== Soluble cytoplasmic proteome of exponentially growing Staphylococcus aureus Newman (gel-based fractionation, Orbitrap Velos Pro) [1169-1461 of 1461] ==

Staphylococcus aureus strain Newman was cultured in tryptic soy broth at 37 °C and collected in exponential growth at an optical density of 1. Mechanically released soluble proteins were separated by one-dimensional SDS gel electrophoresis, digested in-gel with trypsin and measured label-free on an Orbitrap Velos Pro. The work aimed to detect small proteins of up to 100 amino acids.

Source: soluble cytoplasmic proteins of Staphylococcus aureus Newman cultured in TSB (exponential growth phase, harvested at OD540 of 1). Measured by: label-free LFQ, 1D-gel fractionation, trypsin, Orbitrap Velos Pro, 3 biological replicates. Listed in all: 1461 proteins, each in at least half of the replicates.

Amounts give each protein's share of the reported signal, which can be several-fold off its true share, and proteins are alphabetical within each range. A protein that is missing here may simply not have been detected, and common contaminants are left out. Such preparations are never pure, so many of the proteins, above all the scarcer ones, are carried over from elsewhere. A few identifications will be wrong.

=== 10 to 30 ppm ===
Gene or accession	Protein name
gi|151220230	sensor kinase
gi|151220231	hypothetical protein NWMN_0019
gi|151220233	metallo-beta-lactamase superfamily protein
gi|151220241	hypothetical protein NWMN_0029
gi|151220242	hypothetical protein NWMN_0030
gi|151220251	hypothetical protein NWMN_0039
gi|151220266	L-lactate permease
gi|151220300	hypothetical protein NWMN_0088
gi|151220309	capsular polysaccharide synthesis enzyme CapC
gi|151220313	capsular polysaccharide synthesis enzyme CapG
gi|151220321	capsular polysaccharide biosynthesis protein CapO
gi|151220352	hypothetical protein NWMN_0140
gi|151220367	hypothetical protein NWMN_0155
gi|151220379	acetyl-CoA acetyltransferase-like protein
gi|151220390	hypothetical protein NWMN_0178
gi|151220412	6-phospho-beta-glucosidase
gi|151220441	hypothetical protein NWMN_0229
gi|151220480	phage anti-repressor protein
gi|151220511	hypothetical protein NWMN_0299
gi|151220532	lipoate-protein ligase A family protein
gi|151220565	chromosome partioning ParB family protein
gi|151220586	sodium:dicarboxylate symporter family protein
gi|151220594	hypothetical protein NWMN_0382
gi|151220641	N-acetylmuramoyl-L-alanine amidase AAA precursor
gi|151220644	hypothetical protein NWMN_0432
gi|151220662	DNA replication intiation control protein YabA
gi|151220667	hypothetical protein NWMN_0455
gi|151220681	cell-division initiation protein
gi|151220692	GntR family regulatory protein
gi|151220695	pyrimidine nucleoside transport protein
gi|151220701	hypothetical protein NWMN_0489
gi|151220734	hypothetical protein NWMN_0522
gi|151220737	Ser-Asp rich fibrinogen/bone sialoprotein-binding protein SdrE
gi|151220747	hypothetical protein NWMN_0535
gi|151220790	hypothetical protein NWMN_0578
gi|151220812	hypothetical protein NWMN_0600
gi|151220815	ABC transporter ATP-binding protein
gi|151220818	teichoic acid biosynthesis protein
gi|151220820	teichoic acid ABC transporter permease
gi|151220821	teichoic acid biosynthesis protein B
gi|151220822	glycosyltransferase tagX
gi|151220824	penicillin-binding protein 4
gi|151220827	hypothetical protein NWMN_0615
gi|151220832	hypothetical protein NWMN_0620
gi|151220839	hypothetical protein NWMN_0627
gi|151220868	cobalamin synthesis protein, P47K family protein
gi|151220880	fructose 1-phosphate kinase
gi|151220891	hypothetical protein NWMN_0679
gi|151220892	6-pyruvoyl tetrahydropterin synthase
gi|151220902	osmoprotectant ABC transporter ATP-binding protein
gi|151220904	histidinol-phosphate aminotransferase
gi|151220921	hypothetical protein NWMN_0709
gi|151220941	prolipoprotein diacylglyceryl transferase
gi|151220946	hypothetical protein NWMN_0734
gi|151220964	hypothetical protein NWMN_0752
gi|151220965	hypothetical protein NWMN_0753
gi|151220967	hypothetical protein NWMN_0755
gi|151220980	hypothetical protein NWMN_0768
gi|151220989	hypothetical protein NWMN_0777
gi|151220992	ABC transporter ATP-binding protein
gi|151221007	hypothetical protein NWMN_0795
gi|151221026	hypothetical protein NWMN_0814
gi|151221032	putative monovalent cation/H+ antiporter subunit C
gi|151221070	oligopeptide transport ATP-binding protein
gi|151221084	hypothetical protein NWMN_0872
gi|151221176	hypothetical protein NWMN_0964
gi|151221238	hypothetical protein NWMN_1026
gi|151221270	excinuclease ABC subunit C
gi|151221290	ornithine carbamoyltransferase
gi|151221296	anti protein
gi|151221297	hypothetical protein NWMN_1085
gi|151221302	cell division protein
gi|151221317	glyoxalase
gi|151221337	peptide deformylase
gi|151221397	DNA translocase FtsK/SpoIIIE family protein
gi|151221402	hypothetical protein NWMN_1190
gi|151221403	transcriptional regulator Cro/CI family protein
gi|151221432	hypothetical protein NWMN_1220
gi|151221469	exonuclease SbcD
gi|151221470	exonuclease SbcC
gi|151221481	sodium:alanine symporter family protein
gi|151221493	anthranilate phosphoribosyltransferase
gi|151221500	hypothetical protein NWMN_1288
gi|151221508	phosphate transport system regulatory protein PhoU
gi|151221518	dihydrodipicolinate synthase
gi|151221528	hypothetical protein NWMN_1316
gi|151221533	hypothetical protein NWMN_1321
gi|151221539	two-component sensor histidine kinase
gi|151221547	methionine sulfoxide reductase A
gi|151221549	dihydrofolate reductase
gi|151221579	BirA bifunctional protein
gi|151221591	heptaprenyl diphosphate synthase component II
gi|151221611	respiratory response protein SrrB
gi|151221621	short-chain oxidoreductase family protein
gi|151221654	hypothetical protein NWMN_1442
gi|151221683	cytidine deaminase
gi|151221687	hypothetical protein NWMN_1475
gi|151221701	DNA polymerase III subunit delta
gi|151221716	hypothetical protein NWMN_1504
gi|151221720	acetyl-CoA carboxylase, biotin carboxyl carrier protein
gi|151221721	hypothetical protein NWMN_1509
gi|151221732	helicase RecD/TraA family protein
gi|151221746	N-acetylmuramoyl-L-alanine amidase
gi|151221755	Holliday junction DNA helicase RuvB
gi|151221790	replication initiation and membrane attachment protein
gi|151221797	sensory box histidine kinase PhoR
gi|151221809	DNA polymerase III, alpha subunit
gi|151221810	hypothetical protein NWMN_1598
gi|151221822	aminotransferase, class V
gi|151221827	osmotic stress-related protein
gi|151221831	PTS system, N-acetylglucosamine-specific IIBC component
gi|151221894	transposase
gi|151221895	hypothetical protein NWMN_1683
gi|151221947	hypothetical protein NWMN_1735
gi|151221950	hypothetical protein NWMN_1738
gi|151221953	sensor histidine kinase
gi|151221961	glutamine transport ATP-binding protein
gi|151221984	phage tail fiber
gi|151221995	phage major tail protein
gi|151222000	hypothetical protein NWMN_1788
gi|151222004	phage portal protein
gi|151222017	hypothetical protein NWMN_1805
gi|151222021	hypothetical protein NWMN_1809
gi|151222027	hypothetical protein NWMN_1815
gi|151222036	hypothetical protein NWMN_1824
gi|151222044	exonuclease
gi|151222051	aspartyl/glutamyl-tRNA amidotransferase subunit C
gi|151222060	hypothetical protein NWMN_1848
gi|151222064	nitric oxide synthase oxygenase
gi|151222095	enterotoxin type A precursor
gi|151222129	hypothetical protein NWMN_1917
gi|151222169	ribosomal-protein-alanine N-acetyltransferase
gi|151222191	hypothetical protein NWMN_1979
gi|151222200	cell division protein
gi|151222211	hypothetical protein NWMN_1999
gi|151222232	Sua5/YciO/YrdC/YwlC family protein
gi|151222253	deoxyribose-phosphate aldolase
gi|151222259	mannose-6-phosphate isomerase, class I
gi|151222267	ABC transporter ATP-binding protein
gi|151222291	hypothetical protein NWMN_2079
gi|151222305	6-phospho-beta-galactosidase
gi|151222310	galactose-6-phosphate isomerase subunit LacB
gi|151222336	cobalt transporter ATP-binding subunit
gi|151222377	MarR family regulatory protein
gi|151222380	molybdenum cofactor biosynthesis protein A
gi|151222381	molybdopterin-guanine dinucleotide biosynthesis protein MobA
gi|151222388	molybdopterin biosynthesis MoeB
gi|151222393	acetyltransferase, GNAT family protein
gi|151222395	inosine-uridine preferring nucleoside hydrolase family protein
gi|151222443	imidazolonepropionase
gi|151222444	urocanate hydratase
gi|151222469	teicoplanin resistance associated protein A
gi|151222486	pyridine nucleotide-disulfide oxidoreductase family protein
gi|151222493	transcriptional regulator AraC family protein
gi|151222505	hypothetical protein NWMN_2293
gi|151222520	protein-disulfide isomerase
gi|151222536	biotin synthase
gi|151222543	glycerate kinase
gi|151222550	Na+/H+ antiporter family protein
gi|151222576	oligopeptide permease, peptide-binding protein
gi|151222578	hypothetical protein NWMN_2366
gi|151222597	hypothetical protein NWMN_2385
gi|151222614	gluconate kinase
gi|151222623	transcriptional regulator MarR family protein
gi|151222632	bleomycin resistance protein
gi|151222649	PTS system, glucose-specific IIABC component
gi|151222667	galactoside O-acetyltransferase
gi|151222674	squalene desaturase
gi|151222676	phytoene dehydrogenase
gi|151222688	hypothetical protein NWMN_2476
gi|151222689	transcriptional regulator TetR family protein
gi|151222730	sulfite reductase flavoprotein
gi|151222754	hypothetical protein NWMN_2542
gi|151222758	hypothetical protein NWMN_2546
gi|151222772	acetyltransferase, GNAT family protein
gi|151222799	hypothetical protein NWMN_2587
gi|151222802	transcriptional regulator PadR-like family protein

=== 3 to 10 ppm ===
Gene or accession	Name
gi|151220223	hypothetical protein NWMN_0011
gi|151220232	hypothetical protein NWMN_0020
gi|151220276	siderophore biosynthesis IucA family protein
gi|151220282	hypothetical protein NWMN_0070
gi|151220311	capsular polysaccharide biosynthesis protein CapE
gi|151220312	capsular polysaccharide synthesis enzyme CapF
gi|151220314	capsular polysaccharide synthesis enzyme O-acetyl transferase CapH
gi|151220333	formate dehydrogenase
gi|151220336	4-phosphopantetheinyl transferase superfamily protein
gi|151220343	isochorismatase
gi|151220347	N-acetylmuramic acid-6-phosphate etherase
gi|151220348	sucrose-specific PTS transporter IIBC component protein
gi|151220358	RGD-containing lipoprotein
gi|151220378	staphylocoagulase precursor
gi|151220380	3-hydroxyacyl-CoA dehydrogenase FadB-like protein
gi|151220382	acyl-CoA synthetase FadE-like protein
gi|151220414	ribokinase
gi|151220421	choloylglycine hydrolase family protein
gi|151220469	N-acetylneuraminate lyase
gi|151220470	hypothetical protein NWMN_0258
gi|151220626	hypothetical protein NWMN_0414
gi|151220629	cobalamin synthesis protein
gi|151220631	hypothetical protein NWMN_0419
gi|151220636	cysteine synthase
gi|151220647	transcription activator of glutamate synthase operon
gi|151220650	PTS system, trehalose-specific IIBC component
gi|151220759	hypothetical protein NWMN_0547
gi|151220869	oxidoreductase
gi|151220909	7-cyano-7-deazaguanine reductase
gi|151221071	oligopeptide ABC transporter ATP-binding protein
gi|151221092	monovalent cation/H+ antiporter-2 (CPA2) family protein
gi|151221104	serine protease HtrA
gi|151221135	acetyltransferase, GNAT family protein
gi|151221205	hypothetical protein NWMN_0993
gi|151221210	hypothetical protein NWMN_0998
gi|151221211	hypothetical protein NWMN_0999
gi|151221263	ribonuclease HIII
gi|151221291	carbamate kinase
gi|151221349	ATP-dependent DNA helicase RecG
gi|151221374	tyrosine recombinase xerC
gi|151221451	aspartate kinase
gi|151221484	oxacillin resistance-related FmtC protein
gi|151221570	hypothetical protein NWMN_1358
gi|151221602	hypothetical protein NWMN_1390
gi|151221603	hypothetical protein NWMN_1391
gi|151221623	hypothetical protein NWMN_1411
gi|151221625	transcriptional regulator AraC family protein
gi|151221750	single-stranded-DNA-specific exonuclease RecJ
gi|151221782	hypothetical protein NWMN_1570
gi|151221830	hypothetical protein NWMN_1618
gi|151221835	glycosyl transferase family protein
gi|151221839	acetoin utilization protein
gi|151221852	hypothetical protein NWMN_1640
gi|151221853	tRNA (guanine-N(7)-)-methyltransferase
gi|151221854	hypothetical protein NWMN_1642
gi|151221973	hypothetical protein NWMN_1761
gi|151222035	sensor histidine kinase VraS
gi|151222045	DNA polymerase IV
gi|151222075	hypothetical protein NWMN_1863
gi|151222141	succinyl-diaminopimelate desuccinylase
gi|151222155	accessory gene regulator protein B
gi|151222161	sucrose operon repressor
gi|151222172	dihydroxy-acid dehydratase
gi|151222173	acetolactate synthase large subunit
gi|151222174	ketol-acid reductoisomerase
gi|151222175	2-isopropylmalate synthase
gi|151222179	threonine dehydratase
gi|151222189	hypothetical protein NWMN_1977
gi|151222190	hypothetical protein NWMN_1978
gi|151222233	modification methylase HemK family protein
gi|151222263	lytic regulatory protein
gi|151222311	galactose-6-phosphate isomerase subunit LacA
gi|151222315	hypothetical protein NWMN_2103
gi|151222335	cobalt transporter ATP-binding subunit
gi|151222389	molybdenum ABC transporter ATP-binding protein ModC
gi|151222401	urease subunit beta
gi|151222402	urease subunit alpha
gi|151222414	hypothetical protein NWMN_2202
gi|151222442	peptidase M20/M25/M40 family protein
gi|151222445	LysR family regulatory protein
gi|151222453	hypothetical protein NWMN_2241
gi|151222454	ABC transporter ATP-binding protein
gi|151222504	sensor histidine kinase
gi|151222519	addiction module toxin Txe/YoeB family protein
gi|151222530	gamma-hemolysin component A
gi|151222538	dethiobiotin synthase
gi|151222552	fmtA-like beta-lactam resistance protein
gi|151222615	gluconate operon transcriptional repressor
gi|151222628	phospholipase/carboxylesterase family protein
gi|151222647	hypothetical protein NWMN_2435
gi|151222705	hypothetical protein NWMN_2493
gi|151222745	ornithine carbamoyltransferase
gi|151222753	mannose-6-phosphate isomerase
gi|151222755	N-acetylmuramoyl-L-alanine amidase
gi|151222759	glycosyl transferase, group 1 family protein
gi|151222796	hypothetical protein NWMN_2584

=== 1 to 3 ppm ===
Id	Protein name
gi|151220274	siderophore biosynthesis IucC family protein
gi|151220342	branched-chain amino acid transport system II carrier protein
gi|151220346	hypothetical protein NWMN_0134
gi|151220381	acyl-CoA dehydrogenase FadD-like protein
gi|151220430	staphyloxanthin biosynthesis protein
gi|151220536	hypothetical protein NWMN_0324
gi|151220537	hypothetical protein NWMN_0325
gi|151220836	lipase/esterase LipA
gi|151220846	secretory antigen SsaA-like protein
gi|151221462	hypothetical protein NWMN_1250
gi|151221512	phosphate ABC transporter phosphate-binding protein PstS
gi|151221870	proline dehydrogenase
gi|151221901	hypothetical protein NWMN_1689
gi|151221989	hypothetical protein NWMN_1777
gi|151222176	3-isopropylmalate dehydrogenase
gi|151222201	hypothetical protein NWMN_1989
gi|151222537	adenosylmethionine-8-amino-7-oxononanoate aminotransferase
gi|151222613	gluconate permease

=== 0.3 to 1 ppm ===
Gene or accession	Protein name
gi|151221939	hypothetical protein NWMN_1727
gi|151222611	fibronectin binding protein A precursor, partial